Title: Protein abundance in human iPSC-derived myoblasts [1-286 of 5723]

Skin or blood cells from human donors were reprogrammed into induced pluripotent stem cells, which were then differentiated into myoblasts, the proliferating precursors of skeletal muscle fibres. The donors differed in sex and whole-body insulin sensitivity, and cells were collected either at rest or after insulin stimulation. All of these conditions are pooled here to show what the cells typically contain.

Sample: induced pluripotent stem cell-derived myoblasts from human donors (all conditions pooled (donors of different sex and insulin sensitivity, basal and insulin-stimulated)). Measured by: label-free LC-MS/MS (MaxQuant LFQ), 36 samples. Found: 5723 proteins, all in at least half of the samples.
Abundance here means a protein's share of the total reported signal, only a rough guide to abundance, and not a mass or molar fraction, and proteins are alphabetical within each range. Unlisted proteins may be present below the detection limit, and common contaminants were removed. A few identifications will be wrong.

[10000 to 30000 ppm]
- Actin, cytoplasmic 1 (ACTB/ACTG1)
- Elongation factor 1-alpha 1 (EEF1A1/EEF1A1P5)
- Filamin-C (FLNC)
- Glyceraldehyde-3-phosphate dehydrogenase (GAPDH)
- Heat shock protein HSP 90-beta (HSP90AB1)
- Myosin-9 (MYH9)
- Pyruvate kinase PKM (PKM)
- Tubulin beta-4B chain (TUBB4B)
- Vimentin (VIM)

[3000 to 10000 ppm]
- Actin, alpha cardiac muscle 1 (ACTC1)
- Alpha-actinin-1 (ACTN1)
- Alpha-actinin-4 (ACTN4)
- Neuroblast differentiation-associated protein AHNAK (AHNAK)
- Fructose-bisphosphate aldolase A (ALDOA)
- Annexin A1 (ANXA1)
- Annexin A2 (ANXA2/ANXA2P2)
- ATP synthase F(1) complex subunit beta, mitochondrial (ATP5F1B)
- Calreticulin (CALR)
- Cofilin-1 (CFL1)
- Clathrin heavy chain 1 (CLTC)
- Cytoplasmic dynein 1 heavy chain 1 (DYNC1H1)
- Elongation factor 2 (EEF2)
- Alpha-enolase (ENO1)
- Filamin-A (FLNA)
- Filamin-B (FLNB)
- Histone H2B type 1-C/E/F/G/I (H2BC4/H2BC12/H2BC12L/…)
- Histone H4 (H4C1)
- Heterogeneous nuclear ribonucleoprotein A1 (HNRNPA1)
- Heterogeneous nuclear ribonucleoproteins A2/B1 (HNRNPA2B1)
- Heat shock protein HSP 90-alpha (HSP90AA1)
- Endoplasmin (HSP90B1)
- Endoplasmic reticulum chaperone BiP (HSPA5)
- Heat shock cognate 71 kDa protein (HSPA8)
- 60 kDa heat shock protein, mitochondrial (HSPD1)
- Keratin, type I cytoskeletal 18 (KRT18)
- Keratin, type II cytoskeletal 8 (KRT8)
- Nestin (NES)
- Nucleophosmin (NPM1)
- Protein disulfide-isomerase A3 (PDIA3)
- Peptidyl-prolyl cis-trans isomerase A (PPIA)
- Peroxiredoxin-1 (PRDX1)
- Peroxiredoxin-6 (PRDX6)
- Serpin H1 (SERPINH1)
- Transketolase (TKT)
- Talin-1 (TLN1)
- Triosephosphate isomerase (TPI1)
- Tropomyosin alpha-3 chain (TPM3)
- Tubulin alpha-1B chain (TUBA1B)
- Vinculin (VCL)
- 14-3-3 protein epsilon (YWHAE)
- 14-3-3 protein zeta/delta (YWHAZ)

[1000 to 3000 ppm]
- A-kinase anchor protein 12 (AKAP12)
- Annexin A5 (ANXA5)
- Annexin A6 (ANXA6)
- Bifunctional purine biosynthesis protein ATIC (ATIC)
- ATP synthase F(1) complex subunit alpha, mitochondrial (ATP5F1A)
- Caldesmon (CALD1)
- Calmodulin (CALM1)
- Calumenin (CALU)
- Calnexin (CANX)
- Adenylyl cyclase-associated protein 1 (CAP1)
- T-complex protein 1 subunit beta (CCT2)
- T-complex protein 1 subunit gamma (CCT3)
- T-complex protein 1 subunit epsilon (CCT5)
- T-complex protein 1 subunit zeta (CCT6A)
- T-complex protein 1 subunit theta (CCT8)
- Cytoskeleton-associated protein 4 (CKAP4)
- Chloride intracellular channel protein 1 (CLIC1)
- Spliceosome RNA helicase DDX39B (DDX39B)
- Probable ATP-dependent RNA helicase DDX5 (DDX5)
- ATP-dependent RNA helicase A (DHX9)
- Dihydropyrimidinase-related protein 2 (DPYSL2)
- Elongation factor 1-delta (EEF1D)
- Elongation factor 1-gamma (EEF1G)
- Eukaryotic translation initiation factor 3 subunit A (EIF3A)
- Eukaryotic initiation factor 4A-I (EIF4A1)
- Eukaryotic translation initiation factor 5A-1 (EIF5A/EIF5AL1)
- Fatty acid synthase (FASN)
- Fibronectin (FN1)
- Fascin (FSCN1)
- Glucose-6-phosphate 1-dehydrogenase (G6PD)
- Neutral alpha-glucosidase AB (GANAB)
- Rab GDP dissociation inhibitor beta (GDI2)
- Gelsolin (GSN)
- Glutathione S-transferase P (GSTP1)
- Histone H1.2 (H1-2)
- Histone H2AX (H2AX/H2AC1)
- Histone H3.2 (H3C15)
- High mobility group protein B1 (HMGB1/HMGB1P1)
- Heme oxygenase 1 (HMOX1)
- Heterogeneous nuclear ribonucleoprotein A0 (HNRNPA0)
- Heterogeneous nuclear ribonucleoprotein A3 (HNRNPA3)
- Heterogeneous nuclear ribonucleoprotein D0 (HNRNPD)
- Heterogeneous nuclear ribonucleoprotein H (HNRNPH1)
- Heterogeneous nuclear ribonucleoprotein K (HNRNPK)
- Heterogeneous nuclear ribonucleoprotein L (HNRNPL)
- Heterogeneous nuclear ribonucleoprotein M (HNRNPM)
- Heterogeneous nuclear ribonucleoprotein R (HNRNPR)
- Heterogeneous nuclear ribonucleoprotein U (HNRNPU)
- Heat shock 70 kDa protein 1A (HSPA1A)
- Heat shock 70 kDa protein 4 (HSPA4)
- Stress-70 protein, mitochondrial (HSPA9)
- Heat shock protein beta-1 (HSPB1)
- Insulin-like growth factor 2 mRNA-binding protein 1 (IGF2BP1)
- Interleukin enhancer-binding factor 3 (ILF3)
- Importin-5 (IPO5)
- Ras GTPase-activating-like protein IQGAP1 (IQGAP1)
- Importin subunit beta-1 (KPNB1)
- Keratin, type I cytoskeletal 19 (KRT19)
- LIM and SH3 domain protein 1 (LASP1)
- L-lactate dehydrogenase A chain (LDHA)
- L-lactate dehydrogenase B chain (LDHB)
- Galectin-1 (LGALS1)
- Prelamin-A/C (LMNA)
- Lamin-B1 (LMNB1)
- Leucine-rich PPR motif-containing protein, mitochondrial (LRPPRC)
- Matrin-3 (MATR3)
- Malate dehydrogenase, mitochondrial (MDH2)
- Moesin (MSN)
- Myosin-10 (MYH10)
- Myosin-3 (MYH3)
- Myosin light polypeptide 6 (MYL6)
- Nucleolin (NCL)
- Nucleoside diphosphate kinase B (NME2)
- Protein disulfide-isomerase (P4HB)
- Parkinson disease protein 7 (PARK7)
- Protein disulfide-isomerase A4 (PDIA4)
- Protein disulfide-isomerase A6 (PDIA6)
- Profilin-1 (PFN1)
- Phosphoglycerate mutase 1 (PGAM1)
- 6-phosphogluconate dehydrogenase, decarboxylating (PGD)
- Phosphoglycerate kinase 1 (PGK1)
- Prohibitin 1 (PHB1)
- Plectin (PLEC)
- Peptidyl-prolyl cis-trans isomerase B (PPIB)
- Serine/threonine-protein phosphatase 2A 65 kDa regulatory subunit A alpha isoform (PPP2R1A)
- Peroxiredoxin-2 (PRDX2)
- DNA-dependent protein kinase catalytic subunit (PRKDC)
- Polypyrimidine tract-binding protein 1 (PTBP1)
- Small ribosomal subunit protein RACK1 (RACK1)
- GTP-binding nuclear protein Ran (RAN)
- Large ribosomal subunit protein uL1 (RPL10A)
- Large ribosomal subunit protein uL3 (RPL3)
- Dolichyl-diphosphooligosaccharide--protein glycosyltransferase subunit 1 (RPN1)
- Small ribosomal subunit protein eS12 (RPS12)
- Small ribosomal subunit protein uS13 (RPS18)
- Small ribosomal subunit protein uS5 (RPS2)
- Small ribosomal subunit protein uS10 (RPS20)
- Ubiquitin-ribosomal protein eS31 fusion protein (RPS27A)
- Small ribosomal subunit protein eS1 (RPS3A)
- Small ribosomal subunit protein eS4, X isoform (RPS4X)
- Protein S100-A11 (S100A11)
- SERPINE1 mRNA-binding protein 1 (SERBP1)
- Protein SET (SET)
- Splicing factor, proline- and glutamine-rich (SFPQ)
- ADP/ATP translocase 2 (SLC25A5)
- Superoxide dismutase [Cu-Zn] (SOD1)
- Spectrin alpha chain, non-erythrocytic 1 (SPTAN1)
- Spectrin beta chain, non-erythrocytic 1 (SPTBN1)
- Stress-induced-phosphoprotein 1 (STIP1)
- Stathmin (STMN1)
- Transgelin (TAGLN)
- T-complex protein 1 subunit alpha (TCP1)
- Tropomyosin alpha-1 chain (TPM1)
- Translationally-controlled tumor protein (TPT1)
- Transcription intermediary factor 1-beta (TRIM28)
- Tubulin beta chain (TUBB)
- Tubulin beta-2B chain (TUBB2B)
- Tubulin beta-6 chain (TUBB6)
- Elongation factor Tu, mitochondrial (TUFM)
- Thioredoxin (TXN)
- Ubiquitin-like modifier-activating enzyme 1 (UBA1)
- Ubiquitin carboxyl-terminal hydrolase isozyme L1 (UCHL1)
- Transitional endoplasmic reticulum ATPase (VCP)
- WD repeat-containing protein 1 (WDR1)
- X-ray repair cross-complementing protein 5 (XRCC5)
- X-ray repair cross-complementing protein 6 (XRCC6)
- 14-3-3 protein gamma (YWHAG)

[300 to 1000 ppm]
- Alanine--tRNA ligase, cytoplasmic (AARS1)
- ATP-citrate synthase (ACLY)
- Aconitate hydratase, mitochondrial (ACO2)
- Actin-related protein 3 (ACTR3)
- Adenosylhomocysteinase (AHCY)
- Aldo-keto reductase family 1 member B1 (AKR1B1)
- DNA repair nuclease/redox regulator APEX1 (APEX1)
- Rho GDP-dissociation inhibitor 1 (ARHGDIA)
- Sodium/potassium-transporting ATPase subunit alpha-1 (ATP1A1)
- Barrier-to-autointegration factor (BANF1)
- Bridge-like lipid transfer protein family member 3A (BLTP3A)
- Cullin-associated NEDD8-dissociated protein 1 (CAND1)
- T-complex protein 1 subunit delta (CCT4)
- T-complex protein 1 subunit eta (CCT7)
- Chloride intracellular channel protein 4 (CLIC4)
- Collagen alpha-1(XII) chain (COL12A1)
- Coatomer subunit alpha (COPA)
- Coatomer subunit beta (COPB1)
- Cellular retinoic acid-binding protein 1 (CRABP1)
- Exportin-2 (CSE1L)
- Cystatin-B (CSTB)
- Cathepsin D (CTSD)
- Src substrate cortactin (CTTN)
- Drebrin (DBN1)
- Probable ATP-dependent RNA helicase DDX17 (DDX17)
- ATP-dependent RNA helicase DDX3X (DDX3X)
- Desmin (DES)
- Eukaryotic translation initiation factor 4 gamma 1 (EIF4G1)
- Bifunctional glutamate/proline--tRNA ligase (EPRS1)
- Ezrin (EZR)
- Fatty acid-binding protein 5 (FABP5)
- Stalled ribosome sensor GCN1 (GCN1)
- Lactoylglutathione lyase (GLO1)
- Glucose-6-phosphate isomerase (GPI)
- Trifunctional enzyme subunit alpha, mitochondrial (HADHA)
- Adenosine 5'-monophosphoramidase HINT1 (HINT1)
- Heterogeneous nuclear ribonucleoproteins C1/C2 (HNRNPC)
- 10 kDa heat shock protein, mitochondrial (HSPE1)
- Basement membrane-specific heparan sulfate proteoglycan core protein (HSPG2)
- Heat shock protein 105 kDa (HSPH1)
- Hypoxia up-regulated protein 1 (HYOU1)
- Isocitrate dehydrogenase [NADP] cytoplasmic (IDH1)
- Isocitrate dehydrogenase [NADP], mitochondrial (IDH2)
- MICOS complex subunit MIC60 (IMMT)
- Inosine-5'-monophosphate dehydrogenase 2 (IMPDH2)
- Integrin beta-1 (ITGB1)
- Far upstream element-binding protein 2 (KHSRP)
- Microtubule actin crosslinking factor 1 (MACF1)
- Microtubule-associated protein 1B (MAP1B)
- Microtubule-associated protein (MAP4)
- Malate dehydrogenase, cytoplasmic (MDH1)
- Macrophage migration inhibitory factor (MIF)
- C-1-tetrahydrofolate synthase, cytoplasmic (MTHFD1)
- Myosin regulatory light chain 12A (MYL12A)
- Myoferlin (MYOF)
- Nicotinamide phosphoribosyltransferase (NAMPT)
- Nuclear autoantigenic sperm protein (NASP)
- Non-POU domain-containing octamer-binding protein (NONO)
- Puromycin-sensitive aminopeptidase (NPEPPS)
- Polyadenylate-binding protein 1 (PABPC1/PABPC3)
- Poly [ADP-ribose] polymerase 1 (PARP1)
- Poly(rC)-binding protein 1 (PCBP1)
- Phosphatidylethanolamine-binding protein 1 (PEBP1)
- ATP-dependent 6-phosphofructokinase, platelet type (PFKP)
- D-3-phosphoglycerate dehydrogenase (PHGDH)
- Plastin-3 (PLS3)
- Thioredoxin-dependent peroxide reductase, mitochondrial (PRDX3)
- Glucosidase 2 subunit beta (PRKCSH)
- Pre-mRNA-processing-splicing factor 8 (PRPF8)
- Proteasome subunit alpha type-5 (PSMA5)
- 26S proteasome non-ATPase regulatory subunit 2 (PSMD2)
- Histone-binding protein RBBP7 (RBBP7)
- Reticulocalbin-1 (RCN1)
- Large ribosomal subunit protein uL5 (RPL11)
- Large ribosomal subunit protein uL11 (RPL12)
- Large ribosomal subunit protein eL15 (RPL15)
- Large ribosomal subunit protein uL22 (RPL17)
- Large ribosomal subunit protein uL4 (RPL4)
- Large ribosomal subunit protein uL18 (RPL5)
- Large ribosomal subunit protein eL6 (RPL6)
- Large ribosomal subunit protein uL30 (RPL7)
- Large ribosomal subunit protein eL8 (RPL7A)
- Large ribosomal subunit protein uL2 (RPL8)
- Large ribosomal subunit protein uL10 (RPLP0/RPLP0P6)
- Large ribosomal subunit protein P2 (RPLP2)
- Small ribosomal subunit protein eS10 (RPS10-NUDT3)
- Small ribosomal subunit protein uS15 (RPS13)
- Small ribosomal subunit protein eS19 (RPS19)
- Small ribosomal subunit protein uS3 (RPS3)
- Small ribosomal subunit protein uS7 (RPS5)
- Small ribosomal subunit protein uS4 (RPS9)
- Small ribosomal subunit protein uS2 (RPSA)
- Reticulon-4 (RTN4)
- Protein S100-A6 (S100A6)
- Septin-2 (SEPTIN2)
- Septin-9 (SEPTIN9)
- Staphylococcal nuclease domain-containing protein 1 (SND1)
- U5 small nuclear ribonucleoprotein 200 kDa helicase (SNRNP200)
- Lupus La protein (SSB)
- Heterogeneous nuclear ribonucleoprotein Q (SYNCRIP)
- Transaldolase (TALDO1)
- Protein-glutamine gamma-glutamyltransferase 2 (TGM2)
- Thrombospondin-1 (THBS1)
- Thymosin beta-4 (TMSB4X)
- Tropomyosin alpha-4 chain (TPM4)
- Non-selective voltage-gated ion channel VDAC1 (VDAC1)
- Exportin-1 (XPO1)
- 14-3-3 protein theta (YWHAQ)

Values are each protein's share of the total measured protein intensity, not absolute amounts. Cytoskeletal and motor proteins (actin, vimentin, non-muscle myosin-9, filamins) and glycolytic enzymes lead the list, as expected for proliferating cultured cells. Muscle-lineage markers such as filamin-C and cardiac alpha-actin, together with the progenitor filament protein nestin, point to an immature myogenic state rather than mature muscle. Keratins 8 and 18 are simple-epithelial keratins often retained in stem-cell-derived cultures and are unlikely to be skin contamination.